PF3D7_1435600 Uncharacterized protein in Plasmodium falciparum [Q8ILA8]

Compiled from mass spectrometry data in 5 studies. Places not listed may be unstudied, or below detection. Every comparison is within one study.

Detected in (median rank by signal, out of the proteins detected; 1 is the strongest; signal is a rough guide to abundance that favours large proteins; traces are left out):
• gametocytes | rank 330 of 4300 (1 study)
• cultured cells | rank 1800 of 3800 (2 studies, 1400 to 2300)
• cultured cells (Plasmodium falciparum with Homo sapiens) | rank 1600 of 2500 (1 study)

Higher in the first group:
• GID1 knockout vs wild type, in Plasmodium falciparum parasites in cultured human red blood cells, whole cell lysate: 1.8-fold (n=5)
• GID2 knockout vs wild type, in Plasmodium falciparum parasites in cultured human red blood cells, whole cell lysate: 2-fold (n=5)

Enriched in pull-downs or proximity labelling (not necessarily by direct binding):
• PhIL1-BirA-GFP with biotin vs wild-type 3D7 with biotin, in streptavidin pull-downs from Plasmodium falciparum PfPhIL1-BirA-GFP blood-stage parasites vs streptavidin pull-downs from Plasmodium falciparum 3D7 blood-stage parasites: 4.8-fold (n=2)
• SPM3-BirA*-GFP pull-down vs parental control pull-down, in streptavidin pull-downs from Plasmodium falciparum 3D7-iGP stage III gametocytes grown in human erythrocytes: 2.4-fold (n=3)